Title: fliY, Cystine ABC transporter substrate-binding protein in Yersinia pestis

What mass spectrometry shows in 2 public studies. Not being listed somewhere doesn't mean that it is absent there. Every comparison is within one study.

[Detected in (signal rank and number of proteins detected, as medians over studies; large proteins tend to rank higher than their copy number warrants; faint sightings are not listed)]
cultured cells: no. 320 of 1600 (1 study)
flea proventriculus (Yersinia pestis with Xenopsylla cheopis): no. 610 of 1300 (1 study)

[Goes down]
Yersinia pestis KIM10+ grown in LB broth at 21 °C to mid-exponential phase; hdfR deletion vs wild type, grown at 21 °C: 1.6× (n=5)
Yersinia pestis KIM10+ grown in LB broth at 37 °C to mid-exponential phase; hdfR deletion vs wild type, grown at 37 °C: 1.8× (n=5)